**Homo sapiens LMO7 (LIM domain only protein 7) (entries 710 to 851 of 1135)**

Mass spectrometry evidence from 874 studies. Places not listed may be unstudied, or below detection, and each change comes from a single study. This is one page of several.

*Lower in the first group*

- human SH-SY5Y neuroblastoma cells | retinoic acid then retinoic acid plus TPA in 3% FBS for 6 days vs undifferentiated | 1.7x (n=3)
- human SH-SY5Y neuroblastoma cells | differentiation for 10 days vs undifferentiated, wild type | 2.9x (n=3)
- cultured human skin fibroblasts | APBD vs healthy control, untreated, after starvation and glucose replenishment | 2.1x (n=3)
- human SK-MEL-2 melanoma cells | CDS2 knockout vs control sgRNA | 1.7x (n=4)
- human T-5H-FC#1 myxoid liposarcoma model cells transduced with lentiviral shRNA, grown as adherent monolayer cultures | GPX1 shRNA knockdown vs non-targeting control shRNA | 2.8x (n=3)
- laser-microdissected grey matter of temporal cortex from human post-mortem brain | semantic dementia vs non-demented controls | 1.6x (n=22)
- human UM-Chor1 chordoma cells expressing Cas9 | TBXT-inhibiting DARPin D4 vs control DARPin E3_5, both with non-targeting sgRNA | 1.7x (n=3)
- human UM-Chor1 chordoma cells expressing Cas9 | TBXT-inhibiting DARPin D4 vs control DARPin E3_5, both with IGFBP3 knockout | 1.8x (n=3)
- tissue-engineered human veins | reconditioning with whole blood vs decellularized | 2x (n=15)
- human WERI-RB1 retinoblastoma cells | etoposide-resistant WERI-ETOR vs parental WERI-RB1 | quantified only in WERI-RB1 (n=5)

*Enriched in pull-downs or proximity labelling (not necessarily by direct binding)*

- streptavidin pull-downs from human 16HBE bronchial epithelial cells | CAR-BirA BioID vs control construct | 12x (n=4)
- anti-HA pull-downs from human A549 cells constitutively expressing HA-tagged proteins | HA-ATL3 pull-down vs HA tag alone, mock-infected | 3.9x (n=4)
- anti-HA pull-downs from human A549 cells constitutively expressing HA-tagged proteins | HA-calnexin pull-down vs HA tag alone, mock-infected | 4.1x (n=4)
- anti-HA pull-downs from human A549 cells expressing HA-tagged viral proteins | HA-SARS-CoV ORF9b pull-down vs control pull-down | 17x (n=4)
- co-immunoprecipitates from transfected human cells | IL-23alpha co-IP vs empty vector, both UV-irradiated | 5.6x (n=3)
- streptavidin pull-downs of biotinylated proteins from fixed human cultured cells | 45S rRNA FISH+ labeling vs control | 2.9x (n=3)
- lncRNA RAP-MS pull-downs from human foreskin fibroblasts lytically infected with HCMV Toledo | RNA1.2 sense probe vs antisense probe | quantified only in RNA1.2 sense (n=2)
- lncRNA RAP-MS pull-downs from human foreskin fibroblasts lytically infected with HCMV Toledo | RNA4.9 sense probe vs antisense probe | quantified only in RNA4.9 sense (n=2)
- anti-V5 nanobody pull-downs from Toxoplasma gondii ME49-infected human foreskin fibroblasts | V5-MOSPD2 pull-down vs untagged control pull-down | quantified only in V5-MOSPD2 bait (n=2)
- biotinylated DNA pull-downs from nuclear extracts of human glioblastoma stem cells | IQGAP3 promoter region 1 DNA pull-down vs control pull-down | 7.1x (n=2)
- biotinylated DNA pull-downs from nuclear extracts of human glioblastoma stem cells | IQGAP3 promoter region 2 DNA pull-down vs control pull-down | 5.5x (n=2)
- streptavidin pull-downs of biotinylated proteins from human HEK293 DPP9 knockout Flp-In T-REx cells | HA-miniTurboID-DPP9 S730A pull-down vs cells without bait, both with thapsigargin | 5.8x (n=2)
- anti-FLAG pull-downs from human HEK293T cells | FLAG-SCRIB pull-down vs control pull-down | 350x (n=9)
- BioID streptavidin pull-downs from human HEK293T cells | TRMT112-BirA* pull-down vs BirA* alone | 4.5x (n=5)
- anti-FLAG pull-downs from human HEK293T cells | induced MC089-FLAG pull-down vs empty vector pull-down | 4.7x (n=4)
- Strep-Tactin pull-downs from human HEK293T cells | AKAP2 pull-down vs empty vector pull-down | quantified only in AKAP2 bait (n=3)
- anti-FLAG pull-downs from human HEK293T cells expressing dCas9 and a CXCR4-targeting gRNA | MCP-BEL1-VP16x2 pull-down vs unfused MCP pull-down | quantified only in BEL1-VP16x2 (n=4)
- anti-FLAG pull-downs from human HEK293T cells expressing dCas9 and a CXCR4-targeting gRNA | MCP-VP16x2-BEL1 pull-down vs unfused MCP pull-down | quantified only in VP16x2-BEL1 (n=4)
- anti-FLAG pull-downs from human HEK293T cells expressing dCas9 and a CXCR4-targeting gRNA | MCP-E1A-HSF1-MLLx3 pull-down vs unfused MCP pull-down | quantified only in E1A-HSF1-MLLx3 (n=4)
- anti-FLAG pull-downs from human HEK293T cells expressing dCas9 and a CXCR4-targeting gRNA | MCP-VIRF2-ICP4-11-MLLx3 pull-down vs unfused MCP pull-down | quantified only in VIRF2-ICP4-MLLx3 (n=4)
- streptavidin pull-downs of biotinylated proteins from human MRC-5/hTERT lung fibroblasts expressing TurboID fusions | IFNAR2-TurboID vs Lyn11-GFP-TurboID, no IFN-α2 | 4.4x (n=3)
- streptavidin pull-downs of biotinylated proteins from human MRC-5/hTERT lung fibroblasts expressing TurboID fusions | IFNAR2-TurboID vs Lyn11-GFP-TurboID, both with IFN-α2 for 20 min | 5.6x (n=3)
- streptavidin pull-downs of biotinylated proteins from human MRC-5/hTERT lung fibroblasts expressing TurboID fusions | IFNAR2-TurboID vs Lyn11-GFP-TurboID, both with IFN-α2 for 60 min | 4.9x (n=3)
- anti-MFN2 immunoprecipitations from human MShef11 embryonic stem cells vs anti-IgG control immunoprecipitations from human MShef11 embryonic stem cells | MFN2 pull-down vs IgG control pull-down, in wild-type cells | 4.4x (n=3)
- anti-GFP nanobody pull-downs from nuclear extracts of human U2OS cells | YFP-PML pull-down vs wild-type control pull-down, both untreated | 2.1x (n=4)

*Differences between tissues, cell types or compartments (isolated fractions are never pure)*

- Homo sapiens | embryonal carcinoma cells vs foreskin fibroblasts | quantified only in Fibroblasts (n=3)
- Homo sapiens A549 cells | late vs early endosomes, infected without amphotericin B | 4.4x lower (n=3)
- Homo sapiens | primary adipocytes vs stromal vascular fraction | 10x higher (n=7)
- Homo sapiens CD4+ T cells | nucleus vs cytosol, resting cells | 1.8x higher (n=3)
- Homo sapiens | embryonic stem cells vs foreskin fibroblasts | quantified only in Fibroblasts (n=3)
- laser-microdissected epithelial cells from human fallopian tube lesions and high-grade serous carcinoma | FOXJ1-positive vs FOXJ1-negative epithelium | 1.6x higher (n=25)
- Homo sapiens | fibroblasts vs embryonic stem cells | 11x higher (n=3)
- Homo sapiens | fibroblastic focus vs adjacent alveoli | 7.6x lower (n=6)
- laser-capture microdissected formalin-fixed lung tissue from humans | fibroblastic foci vs IPF alveoli | 5x lower (n=12)
- Homo sapiens | fibroblasts vs iPSCs | 9x higher (n=3)
- Homo sapiens | foreskin fibroblasts vs H9 embryonic stem cells | 7.2x higher (n=3)
- Homo sapiens | foreskin fibroblasts vs HS980 embryonic stem cells | 6.2x higher (n=3)
- Homo sapiens | immortalized HCMEC/D3 cells vs primary HBMVEC | 1.6x higher (n=3)
- Homo sapiens HEK293F cells | nuclear fraction vs cytoplasmic fraction | 4.8x higher (n=4)
- Homo sapiens | HLE cells vs PH5CH hepatocytes | 3.4x lower (n=3)
- Homo sapiens | HT-29 cells vs iPSCs | 5.4x higher (n=3)
- Homo sapiens | Huh-7 Lunet hepatoma cells vs HEK293 cells | quantified only in Huh-7 Lunet (n=4)
- Homo sapiens | HUVECs vs iPSCs | 3.6x higher (n=3)
- extracellular vesicles from conditioned medium of human Jurkat cells | 100,000 g pellet vs 10,000 g pellet | 2.4x lower (n=3)
- Homo sapiens | KURAMOCHI vs NIHOVCAR3 cells | 1.6x higher (n=6)
- Homo sapiens | liver sinusoidal endothelial cells vs hepatocytes | 14x lower (n=3)
- Homo sapiens | ductal organoids vs exocrine tissue | 9.9x higher (n=2)
- Homo sapiens | stroma vs tumor epithelium | 4.8x lower (n=15)
- Homo sapiens | skull vs vertebra | 2.1x higher (n=15)
- human SW480 colorectal cancer cells | small extracellular vesicles vs cell lysate | 4.6x lower (n=3)
- human SW480 colorectal cancer cells | small membrane-bound remnants vs cell lysate | 4.2x lower (n=3)
- human SW620 colorectal cancer cells | small extracellular vesicles vs cell lysate | 4.6x higher (n=3)
- human SW620 colorectal cancer cells | large extracellular vesicles vs cell lysate | 3.1x higher (n=3)
- Homo sapiens trophectoderm stem cells | extracellular vesicles vs whole cell lysate | 7.3x lower (n=6)
- Homo sapiens | whole adipose tissue vs stromal vascular fraction | 3.3x higher (n=7)

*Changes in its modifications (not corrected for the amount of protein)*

- S1012 phosphorylation (Q8WWI1): human DLD-1 cells | 10% serum (10 min) vs untreated | 120x lower (n=4)
- S1018 phosphorylation (Q8WWI1): human RPE-1 retinal pigment epithelial cells | DYRK1A(WT)-SFB overexpression vs parental | 1.5x higher (n=4)
- S1018 phosphorylation (Q8WWI1): human RPE-1 retinal pigment epithelial cells | kinase-dead DYRK1A(K188R)-SFB vs wild-type DYRK1A-SFB overexpression | 1.7x lower (n=4)
- S1018 phosphorylation (Q8WWI1): differentiated human SGBS adipocytes at day 12 vs human SGBS preadipocytes | differentiated adipocytes (solvent) vs preadipocytes | 12x lower (n=4)
- S1026 phosphorylation (Q8WWI1): human OVCAR5 ovarian cancer cells | cisplatin for 24 h vs untreated, V5 control cells | 1.8x lower (n=4)
- S1026 phosphorylation (Q8WWI1): human OVCAR5 ovarian cancer cells | cisplatin for 24 h vs untreated, V5-CT45 cells | 2.3x lower (n=4)
- S1026 phosphorylation (Q8WWI1): human pancreatic islets from an organ donor | GLP-1 (100 nM) vs buffer with 10 mM glucose | 2.2x lower (n=4)
- S1026 phosphorylation (Q8WWI1): human retinal pigment epithelial cells | okadaic acid vs untreated | 1.3x lower (n=3)
- S1026 phosphorylation (Q8WWI1): differentiated human SGBS adipocytes at day 12 | 2 µM rosiglitazone vs solvent control | 2.3x lower (n=4)
- S1026 phosphorylation (Q8WWI1): human SW837 colorectal cancer cells | MRTX1257 (24 h) vs DMSO | 1.3x higher (n=4)
- S1034 phosphorylation (Q8WWI1): human RPE1 epithelial cells | DYRK1B-SFB overexpression (doxycycline, 36 h) vs DYRK1B control line | 1.5x higher (n=2)
- S1129 phosphorylation (Q8WWI1): human retinal pigment epithelial cells | okadaic acid vs untreated | 1.8x lower (n=3)
- S1129 phosphorylation (Q8WWI1): human pluripotent stem cells differentiating into cerebral organoids | 1 day vs 0 min of differentiation | 1.4x lower (n=4)
- S1129 phosphorylation (Q8WWI1): human pluripotent stem cells differentiating into cerebral organoids | 4 days vs 0 min of differentiation | 2.4x lower (n=4)
- S1129 phosphorylation (Q8WWI1): human pluripotent stem cells differentiating into cerebral organoids | 8 days vs 0 min of differentiation | 2.4x lower (n=4)
- S1151 phosphorylation (Q8WWI1): human retinal pigment epithelial cells | okadaic acid vs untreated | 2.1x higher (n=3)
- S116 phosphorylation (Q8WWI1): human cardiac myocytes (HCM) in culture | 10% serum (10 min) vs untreated | 2.2x higher (n=4)
- S116 phosphorylation (Q8WWI1): human skin-derived mast cells cultured from skin | SCF (8 min) vs untreated | 2.2x higher (n=3)
- S116 phosphorylation (Q8WWI1): human skin-derived mast cells cultured from skin | SCF (30 min) vs untreated | 2.2x higher (n=3)
- S116 phosphorylation (Q8WWI1): human skin-derived mast cells cultured from foreskin tissue | SCF (8 min) vs untreated | 2.2x higher (n=3)
- S116 phosphorylation (Q8WWI1): human skin-derived mast cells cultured from foreskin tissue | SCF (30 min) vs untreated | 2.2x higher (n=3)
- S1187 phosphorylation (Q8WWI1): human retinal pigment epithelial cells | okadaic acid vs untreated | 4.8x higher (n=3)
- S1189 phosphorylation (Q8WWI1): human retinal pigment epithelial cells | USP7 inhibitor (4 h) vs untreated | 1.6x higher (n=2)
- S1189 phosphorylation (Q8WWI1): human retinal pigment epithelial cells | okadaic acid vs untreated | 3.7x higher (n=3)
- S1197 phosphorylation (Q8WWI1): human cardiac myocytes (HCM) in culture | 10% serum (10 min) vs untreated | 1.5x higher (n=4)
- S1197 phosphorylation (Q8WWI1): human HaCaT cells | 10% serum (10 min) vs untreated | 1.6x lower (n=4)
- S1197 phosphorylation (Q8WWI1): human RPE-1 retinal pigment epithelial cells | kinase-dead DYRK1A(K188R)-SFB vs wild-type DYRK1A-SFB overexpression | quantified only in DYRK1A K188R overexpression (n=4)
- S1197 phosphorylation (Q8WWI1): differentiated human SGBS adipocytes at day 12 | 2 µM rosiglitazone vs solvent control | quantified only in solvent (n=4)
- S1197 phosphorylation (Q8WWI1): differentiated human SGBS adipocytes at day 12 vs human SGBS preadipocytes | differentiated adipocytes (solvent) vs preadipocytes | 4.5x lower (n=4)
- S1204 phosphorylation (Q8WWI1): human cardiac myocytes (HCM) in culture | 10% serum (10 min) vs untreated | 220x higher (n=4)
- S1204 phosphorylation (Q8WWI1): human HaCaT cells | 10% serum (10 min) vs untreated | 58x lower (n=4)
- S1207 phosphorylation (Q8WWI1): human MIA PaCa-2 cells | 10% serum (10 min) vs untreated | 64x lower (n=4)
- S1207 phosphorylation (Q8WWI1): human retinal pigment epithelial cells | okadaic acid vs untreated | 1.8x higher (n=3)
- S1295 phosphorylation (Q8WWI1): human retinal pigment epithelial cells | USP7 inhibitor (4 h) vs untreated | 1.7x higher (n=2)
- S1295 phosphorylation (Q8WWI1): human retinal pigment epithelial cells | okadaic acid vs untreated | 1.7x higher (n=3)
- S1400 phosphorylation (Q8WWI1): human retinal pigment epithelial cells | USP7 inhibitor (2 h) vs untreated | 1.3x higher (n=3)
- S1400 phosphorylation (Q8WWI1): human retinal pigment epithelial cells | USP7 inhibitor (4 h) vs untreated | 1.7x higher (n=2)
- S1400 phosphorylation (Q8WWI1): human retinal pigment epithelial cells | okadaic acid vs untreated | 1.9x higher (n=3)
- S1421 phosphorylation (Q8WWI1): human NCI-H358 lung cancer cells | MRTX1257 (72 h) vs DMSO | 1.7x higher (n=4)
- S1423 phosphorylation (Q8WWI1): human BL-2 Burkitt lymphoma cells | 30 min anti-IgM stimulation vs unstimulated, both with DMSO solvent | 1.3x lower (n=2)
- S1423 phosphorylation (Q8WWI1): human NCI-H358 lung cancer cells | MRTX1257 (24 h) vs DMSO | 1.3x higher (n=4)
- S1423 phosphorylation (Q8WWI1): human NCI-H358 lung cancer cells | MRTX1257 (72 h) vs DMSO | 1.5x higher (n=4)
- S1423 phosphorylation (Q8WWI1): human PANC-1 pancreatic carcinoma cells | vvDD-IL2 vaccinia virus infection vs mock | 2.2x lower (n=4)
- S1423 phosphorylation (Q8WWI1): human pancreatic ductal adenocarcinoma cells | copanlisib plus subasumstat (24 h) vs vehicle control (24 h) | 1.8x higher (n=3)
- S1423 phosphorylation (Q8WWI1): human RPE-1 retinal pigment epithelial cells | DYRK1A(WT)-SFB overexpression vs parental | 1.5x higher (n=4)
- S1423 phosphorylation (Q8WWI1): differentiated human SGBS adipocytes at day 12 | 2 µM rosiglitazone vs solvent control | 3x lower (n=4)
- S1423 phosphorylation (Q8WWI1): human pluripotent stem cells differentiating into cerebral organoids | 1 day vs 0 min of differentiation | 1.6x lower (n=4)
- S1423 phosphorylation (Q8WWI1): human pluripotent stem cells differentiating into cerebral organoids | 4 days vs 0 min of differentiation | 2.1x lower (n=4)
- S1423 phosphorylation (Q8WWI1): human pluripotent stem cells differentiating into cerebral organoids | 8 days vs 0 min of differentiation | 2.1x lower (n=4)
- S1423 phosphorylation (Q8WWI1): human T24 bladder cancer cells | hypoxia and glucose deprivation vs normoxia and glucose-replete | 2x higher (n=3)
- S1491 phosphorylation (Q8WWI1): human cardiac myocytes (HCM) in culture | 10% serum (10 min) vs untreated | 2.2x lower (n=4)
- S1491 phosphorylation (Q8WWI1): human retinal pigment epithelial cells | USP7 inhibitor (2 h) vs untreated | 2.3x higher (n=3)
- S1491 phosphorylation (Q8WWI1): human retinal pigment epithelial cells | USP7 inhibitor (4 h) vs untreated | 3.3x higher (n=2)
- S1491 phosphorylation (Q8WWI1): human retinal pigment epithelial cells | okadaic acid vs untreated | 5.2x higher (n=3)
- S1491 phosphorylation (Q8WWI1): differentiated human SGBS adipocytes at day 12 | 2 µM rosiglitazone vs solvent control | 2.7x lower (n=4)
- S1493 phosphorylation (Q8WWI1): human hepatocellular carcinoma cells, phosphopeptide-enriched | glucagon vs vehicle | 1.9x higher (n=4)
- S1493 phosphorylation (Q8WWI1): human HepG2 cells | 10% serum (10 min) vs untreated | 1.5x higher (n=4)
- S1493 phosphorylation (Q8WWI1): human foreskin fibroblast HFF-1 cells | monkeypox virus infection (12 h) vs mock | 3.1x higher (n=5)
- S1493 phosphorylation (Q8WWI1): human foreskin fibroblast HFF-1 cells | monkeypox virus infection (24 h) vs mock | 3x higher (n=5)
- S1493 phosphorylation (Q8WWI1): human MDA-MB-231 breast cancer cells | 500 nM HSND80 (4 h) vs DMSO | 1.5x lower (n=4)
- S1493 phosphorylation (Q8WWI1): human ML-1 cells | 10% serum (10 min) vs untreated | 1.8x higher (n=4)
- S1493 phosphorylation (Q8WWI1): human OVCAR5 ovarian cancer cells | cisplatin for 24 h vs untreated, V5-CT45 cells | 1.7x lower (n=4)
- S1493 phosphorylation (Q8WWI1): human retinal pigment epithelial cells | USP7 inhibitor (4 h) vs untreated | 1.6x higher (n=2)
- S1493 phosphorylation (Q8WWI1): human retinal pigment epithelial cells | okadaic acid vs untreated | 1.8x higher (n=3)
- S1493 phosphorylation (Q8WWI1): human RPE1 epithelial cells | DYRK1B-SFB overexpression (doxycycline, 36 h) vs DYRK1B control line | 1.6x higher (n=2)
- S1493 phosphorylation (Q8WWI1): human RPE-1 retinal pigment epithelial cells | DYRK1A(WT)-SFB overexpression vs parental | 1.6x higher (n=4)
- S1493 phosphorylation (Q8WWI1): human RPE-1 retinal pigment epithelial cells | kinase-dead DYRK1A(K188R)-SFB vs wild-type DYRK1A-SFB overexpression | 1.6x lower (n=4)
- S1493 phosphorylation (Q8WWI1): differentiated human SGBS adipocytes at day 12 | 2 µM rosiglitazone vs solvent control | 3x lower (n=4)
- S1493 phosphorylation (Q8WWI1): differentiated human SGBS adipocytes at day 12 vs human SGBS preadipocytes | differentiated adipocytes (solvent) vs preadipocytes | 2.6x lower (n=4)
- S1500 phosphorylation (Q8WWI1): human retinal pigment epithelial cells | USP7 inhibitor (2 h) vs untreated | 1.4x higher (n=3)
- S1500 phosphorylation (Q8WWI1): human retinal pigment epithelial cells | USP7 inhibitor (4 h) vs untreated | 1.9x higher (n=2)
- S1500 phosphorylation (Q8WWI1): human retinal pigment epithelial cells | okadaic acid vs untreated | 1.6x higher (n=3)
- S1500 phosphorylation (Q8WWI1): human RPE-1 retinal pigment epithelial cells | DYRK1A(WT)-SFB overexpression vs parental | 1.5x higher (n=4)
- S1500 phosphorylation (Q8WWI1): human RPE-1 retinal pigment epithelial cells | kinase-dead DYRK1A(K188R)-SFB vs wild-type DYRK1A-SFB overexpression | 1.5x lower (n=4)
- S1510 phosphorylation (Q8WWI1): human 5637 bladder cancer cells | hypoxia and glucose deprivation vs normoxia and glucose-replete | 2.6x higher (n=3)
- S1510 phosphorylation (Q8WWI1): human H1944 lung adenocarcinoma cells grown after hormone deprivation | hydrocortisone (2.75 µM, 48 h) vs vehicle | 2.3x higher (n=3)
- S1510 phosphorylation (Q8WWI1): human NCI-H358 lung cancer cells | MRTX1257 (72 h) vs DMSO | 1.4x higher (n=4)